# Bos taurus B2M, Beta-2-microglobulin

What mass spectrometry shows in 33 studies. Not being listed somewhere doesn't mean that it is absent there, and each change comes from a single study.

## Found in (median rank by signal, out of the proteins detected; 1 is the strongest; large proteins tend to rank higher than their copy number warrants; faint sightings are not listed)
kefir (microbial community with Bos taurus)	rank 24 of 390 (1 study)
Brie cheese (microbial community with Bos taurus)	rank 48 of 1400 (1 study)
testis	rank 140 of 4400 (1 study)
vitreous humor	rank 74 of 1200 (1 study)
milk somatic cells	rank 180 of 1500 (1 study)
milk (Bos mutus with Bos taurus)	rank 100 of 410 (1 study)
milk	rank 94 of 290 (2 studies, 40 to 150)
blood serum	rank 140 of 400 (1 study)
anterior pituitary	rank 500 of 3800 (1 study)
blood plasma	rank 150 of 220 (2 studies, 120 to 170)
soft palate epithelial cells (Bos taurus with Foot-and-mouth disease virus)	rank 530 of 2400 (1 study)
MDBK cells (Bos taurus with Caprine alphaherpesvirus 1)	rank 600 of 3100 (1 study)
liver	rank 320 of 720 (1 study)
MDBK cells	rank 820 of 3100 (1 study)
submandibular gland	rank 910 of 3100 (1 study)
myoblasts	rank 1200 of 4800 (1 study)
corpus luteum	rank 820 of 1700 (1 study)
sperm	rank 1000 of 2100 (2 studies, 690 to 1300)
peripheral blood lymphocytes	rank 1100 of 1900 (1 study)
embryo	rank 1200 of 1700 (1 study)
rumen epithelium	rank 1700 of 3000 (1 study)
granulosa cells	rank 2000 of 4100 (1 study)
kidney	rank 2700 of 5200 (1 study)
arcuate nucleus	rank 2400 of 4300 (1 study)

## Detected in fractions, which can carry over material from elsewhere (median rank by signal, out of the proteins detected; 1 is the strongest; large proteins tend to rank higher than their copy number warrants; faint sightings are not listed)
milk, extracellular vesicles	rank 34 of 490 (1 study)
infant formula, extracellular vesicles	rank 46 of 480 (1 study)
uterine fluid, extracellular vesicles	rank 220 of 2100 (1 study)
bone, guanidine HCl extract	rank 140 of 620 (1 study)
endometrium, decellularized extracellular matrix	rank 280 of 1900 (1 study)
BL20 cells, extracellular vesicles (Bos taurus with Theileria annulata)	rank 200 of 810 (1 study)
heart, mitochondria	rank 420 of 3500 (1 study)
seminal plasma, extracellular vesicles	rank 410 of 1800 (1 study)
ovarian medulla, decellularized extracellular matrix	rank 530 of 2200 (1 study)
oviduct, decellularized extracellular matrix	rank 570 of 2500 (1 study)

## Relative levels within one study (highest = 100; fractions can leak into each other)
endometrium decellularized extracellular matrix 100, ovarian medulla decellularized extracellular matrix 59, oviduct decellularized extracellular matrix 55, ovarian cortex decellularized extracellular matrix 38

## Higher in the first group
TNFα/IL-6/sIL-6R cytokines vs untreated, in culture medium of knee articular cartilage explants from 1-2-week-old calves: 1.7x (n=3)
injury plus cytokines vs untreated, in culture medium of knee articular cartilage explants from 1-2-week-old calves: 2.9x (n=3)

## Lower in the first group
dexamethasone vs untreated, in culture medium of knee articular cartilage explants from 1-2-week-old calves: 1.6x (n=3)
dexamethasone vs none, both with cytokines, in culture medium of knee articular cartilage explants from 1-2-week-old calves: 2x (n=3)
dexamethasone vs none, both with injury plus cytokines, in culture medium of knee articular cartilage explants from 1-2-week-old calves: 1.8x (n=3)
heat inactivation after EV depletion vs no heat inactivation, in small extracellular vesicles isolated by ultracentrifugation from foetal bovine serum: 2.1x (n=3)
heat inactivation after EV depletion vs heat inactivation before EV depletion, in small extracellular vesicles isolated by ultracentrifugation from foetal bovine serum: 2.9x (n=3)

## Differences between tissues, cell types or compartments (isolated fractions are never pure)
endometrium vs oviduct, in Bos taurus decellularized extracellular matrix: 1.8x higher (n=10)
ovarian cortex vs ovarian medulla, in Bos taurus decellularized extracellular matrix: 1.5x lower (n=10)